Nucleolar proteome of human HCT-116 cells with a killswitch peptide targeted to GFP-nucleophosmin versus nanobody alone

HCT-116 colorectal carcinoma cells carrying GFP-tagged endogenous nucleophosmin (NPM1) expressed an anti-GFP nanobody fused to a single copy of the killswitch. The killswitch is a synthetic, aromatic-rich, self-associating micropeptide that arrests the dynamics of condensate proteins it is recruited to. Nucleoli were crosslinked and isolated by fluorescence-activated sorting, then compared with nucleoli from cells expressing the nanobody alone.

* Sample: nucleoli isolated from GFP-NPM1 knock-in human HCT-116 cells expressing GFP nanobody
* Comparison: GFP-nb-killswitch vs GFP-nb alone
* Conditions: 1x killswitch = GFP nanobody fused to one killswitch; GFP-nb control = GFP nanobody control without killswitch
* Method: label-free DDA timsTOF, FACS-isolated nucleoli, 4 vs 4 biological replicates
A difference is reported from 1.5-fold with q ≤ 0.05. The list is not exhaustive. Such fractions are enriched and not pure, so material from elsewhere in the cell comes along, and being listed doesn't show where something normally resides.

Of 736 proteins tested, 6 were higher and 2 lower in “1x killswitch” than in “GFP-nb control”.

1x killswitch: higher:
HSPA1A/HSPA1B (Heat shock 70 kDa protein 1A) [P0DMV8]: 4.2×, 4/4 agree, q=2e-06; DNAJC7 (DnaJ homolog subfamily C member 7) [Q99615]: 3.1×, 4/4 agree, q=2e-05; DNAJB1 (DnaJ homolog subfamily B member 1) [P25685]: 2.7×, 4/4 agree, q=0.004; HSPA8 (Heat shock cognate 71 kDa protein) [P11142]: 2.6×, 4/4 agree, q=2e-05; DNAJA1 (DnaJ homolog subfamily A member 1) [P31689]: 1.8×, 4/4 agree, q=0.004.

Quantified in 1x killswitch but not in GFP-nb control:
BAG2 (BAG family molecular chaperone regulator 2) [O95816]: 4/4 replicates.

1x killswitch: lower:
KPNA2 (Importin subunit alpha-1) [P52292]: 1.7×, 4/4 agree, q=0.007; RPL19 (Large ribosomal subunit protein eL19) [P84098]: 1.6×, 4/4 agree, q=0.04.

The proteins that rise belong to the Hsp70 chaperone system: inducible HSPA1A/B, constitutive HSPA8, the co-chaperones DNAJB1, DNAJA1 and DNAJC7, and the nucleotide exchange factor BAG2, which was detected only with the killswitch. This fits protein quality-control machinery engaging a self-associating hydrophobic peptide held at the nucleolus.